**Cell cycle control protein 50A (Tmem30a) in Mus musculus (entries 1 to 156 of 313)**

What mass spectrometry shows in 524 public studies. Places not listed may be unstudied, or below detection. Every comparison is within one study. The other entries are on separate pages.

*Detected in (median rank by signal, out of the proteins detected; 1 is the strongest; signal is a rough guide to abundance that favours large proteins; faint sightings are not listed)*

hepatocytes | rank 700 of 6600 (3 studies, 590 to 1600)
kidney tubules | rank 780 of 6100 (2 studies, 690 to 870)
mast cells | rank 850 of 6600 (1 study)
cerebral microvessels | rank 580 of 2300 (1 study)
kidney glomerulus | rank 1200 of 8800 (1 study)
liver-recruited macrophages | rank 890 of 4600 (1 study)
type II pneumocytes | rank 570 of 1600 (1 study)
primary hepatocytes | rank 1100 of 4900 (2 studies, 660 to 1500)
synovial fluid cells | rank 880 of 3100 (1 study)
spinal cord macrophages | rank 1500 of 8400 (1 study)
intestine | rank 1400 of 7600 (3 studies, 1300 to 1700)
NSC-34 cells | rank 1300 of 6300 (1 study)
primary neurons | rank 1600 of 9200 (1 study)
brainstem | rank 1200 of 5000 (2 studies, 1200 to 1300)
brain endothelial cells | rank 1200 of 4300 (5 studies, 540 to 2300)
cultured hippocampal neurons | rank 1200 of 4400 (1 study)
hypothalamus | rank 1300 of 4600 (8 studies, middle half 750 to 1400)
cerebellum | rank 1400 of 5500 (9 studies, middle half 1100 to 2000)
splenic red pulp macrophages | rank 1500 of 6400 (1 study)
sperm | rank 1200 of 4200 (3 studies, 750 to 2300)
liver | rank 1300 of 4800 (83 studies, middle half 1000 to 1700)
forebrain excitatory neurons | rank 1300 of 4700 (1 study)
MEF cells | rank 1400 of 5100 (1 study)
liver sinusoidal endothelial cells | rank 1600 of 6500 (1 study)
peritoneal mast cells | rank 1400 of 4700 (1 study)
microglia | rank 1600 of 6000 (9 studies, middle half 1300 to 2000)
GT1-7 cells | rank 1200 of 3700 (1 study)
podocytes | rank 1500 of 5500 (2 studies, 1200 to 1800)
midbrain | rank 1400 of 5100 (1 study)
Purkinje cells | rank 1000 of 2600 (1 study)
colon (Mus musculus with Citrobacter rodentium) | rank 1400 of 4700 (1 study)
hematopoietic progenitor cells | rank 1700 of 6600 (1 study)
dorsal root ganglion | rank 1800 of 7900 (3 studies, 1700 to 1900)
forearm bone | rank 1700 of 6400 (1 study)
striatum | rank 1500 of 5400 (8 studies, middle half 1000 to 1700)
blood basophils | rank 1300 of 3700 (1 study)
peritoneal macrophages | rank 1700 of 6800 (1 study)
intestinal crypts | rank 1400 of 4100 (1 study)
cortical astrocytes | rank 1700 of 6500 (1 study)
femur | rank 1700 of 6200 (1 study)
hippocampus | rank 1400 of 4300 (38 studies, middle half 1200 to 1700)
induced regulatory T cells | rank 1300 of 3800 (1 study)
pelvis | rank 1700 of 6100 (1 study)
testis | rank 2000 of 8400 (3 studies, 1900 to 3500)
nucleus accumbens | rank 870 of 1600 (3 studies, 860 to 1400)
pancreatic islets | rank 1800 of 7200 (4 studies, 1500 to 2900)
cerebral cortex | rank 1700 of 6300 (11 studies, middle half 1400 to 2100)
prefrontal cortex | rank 1600 of 5600 (4 studies, 1400 to 3500)
hippocampal neurons | rank 1900 of 7300 (2 studies, 1800 to 2000)
forebrain | rank 1900 of 7600 (1 study)
Hoxb8-FL cells | rank 1100 of 2600 (1 study)
brain | rank 1600 of 5000 (42 studies, middle half 1300 to 1800)
corpus callosum | rank 1600 of 5100 (2 studies, 1300 to 1900)
visceral adipose tissue | rank 1800 of 6300 (2 studies, 1300 to 2300)
cortical neurons | rank 1700 of 5500 (7 studies, 830 to 2700)
gonadal white adipocytes | rank 2000 of 7600 (1 study)
kidney | rank 1600 of 5200 (24 studies, middle half 1400 to 2400)
subcutaneous adipose tissue | rank 1800 of 6200 (2 studies, 1300 to 2300)
tendon | rank 1400 of 3600 (1 study)
lung | rank 1700 of 5400 (18 studies, middle half 1300 to 2300)
lung neutrophils | rank 1500 of 4000 (2 studies, 1200 to 1800)
alveolar type 2 cells | rank 1400 of 3700 (1 study)
reticulocytes | rank 1300 of 2700 (1 study)
spinal cord | rank 1400 of 3400 (4 studies, 1200 to 1600)
frontal cortex | rank 1800 of 5400 (2 studies, 1600 to 2000)
nucleus pulposus | rank 1600 of 4300 (1 study)
adipose tissue | rank 2000 of 6500 (1 study)
thalamus | rank 2300 of 8800 (1 study)
leukemia stem cells | rank 1900 of 6100 (2 studies, 1900 to 2000)
hippocampal CA pyramidal cell layer | rank 1500 of 3800 (1 study)
medial forebrain bundle | rank 960 of 1500 (1 study)
blood myeloid cells | rank 2000 of 6000 (1 study)
caudate putamen | rank 970 of 1500 (1 study)
peritoneal exudate cells | rank 1800 of 4700 (1 study)
olfactory bulb | rank 1900 of 5200 (2 studies, 1800 to 2000)
mixed forebrain culture | rank 1500 of 3300 (1 study)
circle of Willis | rank 1700 of 4000 (1 study)
N9 microglia | rank 2100 of 6300 (1 study)
thoracic aorta | rank 2400 of 7900 (1 study)
cortex | rank 1700 of 4200 (3 studies, 1600 to 1900)
cultured microglia | rank 2300 of 7000 (1 study)
sciatic nerve | rank 2200 of 6700 (4 studies, 2100 to 2600)
urine | rank 1200 of 2000 (1 study)
lung tumor | rank 2000 of 5000 (2 studies, 1700 to 2200)
cardiomyocytes | rank 2100 of 5800 (2 studies, 2000 to 2200)
natural killer cells | rank 1900 of 4600 (2 studies, 1800 to 2000)
mesangial cells | rank 1700 of 3500 (1 study)
colon epithelium (Mus musculus with Citrobacter rodentium) | rank 2200 of 6300 (1 study)
spinal cord neural stem cells | rank 2100 of 5400 (1 study)
spinal cord stem cell cultures | rank 2000 of 4900 (1 study)
glomerular endothelial cells | rank 1800 of 4000 (1 study)
liver endothelial cells | rank 1900 of 4100 (1 study)
pancreatic cancer cells | rank 2400 of 7100 (1 study)
pulmonary artery smooth muscle cells | rank 1400 of 2200 (1 study)
glomeruli | rank 2900 of 9700 (1 study)
saliva | rank 1600 of 2700 (1 study)
late 2-cell embryo | rank 2200 of 5200 (2 studies, 1700 to 2700)
J774A.1 cells | rank 2400 of 5900 (1 study)
glomerulus | rank 2000 of 4200 (3 studies, 910 to 3000)
lineage-negative bone marrow cells | rank 1900 of 4000 (1 study)
lymph node T cells | rank 2600 of 7000 (1 study)
medial prefrontal cortex | rank 1500 of 2400 (1 study)
spleen | rank 2800 of 7800 (8 studies, middle half 2500 to 3000)
intestinal epithelial cells | rank 2700 of 7300 (1 study)
ventral tegmental area | rank 1800 of 3200 (1 study)
retina | rank 2200 of 4500 (9 studies, middle half 1700 to 2500)
T-cell blasts | rank 2100 of 4100 (1 study)
bone marrow neutrophils | rank 2100 of 4100 (2 studies, 2000 to 2100)
macrophages | rank 2400 of 5500 (2 studies, 2200 to 2700)
Hoxb8-derived neutrophils | rank 2000 of 3900 (1 study)
Th17 cells | rank 2500 of 6000 (1 study)
CD8+ T cells | rank 2700 of 6700 (9 studies, middle half 2000 to 3300)
inhibitory forebrain neurons | rank 2000 of 3800 (1 study)
MII oocytes | rank 2400 of 5200 (2 studies, 1800 to 3000)
γδT17 cells | rank 2600 of 6100 (1 study)
cortical cultures (Mus musculus with Human alphaherpesvirus 1) | rank 2100 of 4100 (1 study)
skeletal muscle | rank 2400 of 4900 (4 studies, 1700 to 3400)
bone marrow-derived macrophages | rank 2700 of 6200 (7 studies, 1100 to 3500)
1-cell embryo | rank 1700 of 2500 (1 study)
skin fibroblasts | rank 2500 of 5400 (1 study)
round spermatids | rank 2700 of 6100 (2 studies, 2300 to 3100)
lens | rank 1900 of 3000 (2 studies, 1800 to 2000)
dentate gyrus granule cell layer | rank 2100 of 3700 (1 study)
epididymal white adipose tissue | rank 2700 of 6200 (3 studies, 2500 to 3700)
IMG microglial cells | rank 3100 of 7700 (2 studies, 2200 to 3900)
colon | rank 3300 of 8800 (3 studies, 2100 to 4500)
bone marrow monocytes | rank 2200 of 4100 (1 study)
left ventricle | rank 2400 of 4900 (4 studies, 2200 to 3400)
brown adipose tissue | rank 2600 of 5300 (6 studies, 2100 to 3000)
BMA3.1A7 cells | rank 2600 of 5500 (1 study)
right ventricle | rank 2500 of 4900 (3 studies, 2200 to 3300)
cortical cultures | rank 2300 of 4200 (1 study)
calvaria | rank 2400 of 4600 (1 study)
MutuDC cells | rank 2900 of 6400 (1 study)
late 1-cell embryo | rank 2600 of 5200 (2 studies, 1700 to 3400)
colon epithelial cells | rank 3000 of 6800 (3 studies, 2600 to 3600)
muscle-tendon junction | rank 2100 of 3400 (1 study)
embryonic fibroblasts | rank 3000 of 6700 (15 studies, middle half 2600 to 3300)
heart left ventricle | rank 2600 of 5100 (2 studies, 2500 to 2700)
RAW264.7 cells | rank 2800 of 5700 (2 studies, 2600 to 3000)
immortalized bone marrow-derived macrophages | rank 2800 of 5700 (2 studies, 2600 to 3000)
full-grown oocytes | rank 2100 of 3400 (1 study)
cytotoxic T cells | rank 3000 of 6600 (5 studies, 2800 to 3500)
pancreas | rank 3200 of 7400 (2 studies, 2500 to 3900)
NIH-3T3 cells | rank 3100 of 6800 (3 studies, 2900 to 3400)
subcutaneous white adipose tissue | rank 3100 of 6900 (2 studies, 3000 to 3200)
Y1 cells | rank 2200 of 3400 (1 study)
primary myoblasts | rank 2400 of 4100 (1 study)
ovary | rank 3100 of 6900 (2 studies, 2600 to 3700)
Th2 cells | rank 3200 of 7200 (2 studies, 2700 to 3700)
Hoxb8-derived macrophages | rank 2700 of 5100 (2 studies, 2600 to 2800)
mammary xenograft tumor (Homo sapiens with Mus musculus) | rank 3400 of 8100 (1 study)
T cells | rank 3200 of 6800 (2 studies, 2300 to 4000)
cortico-hippocampal neurons | rank 2400 of 3800 (1 study)
heart | rank 2600 of 4400 (13 studies, middle half 1900 to 2700)
CLU177 cells | rank 2500 of 4100 (1 study)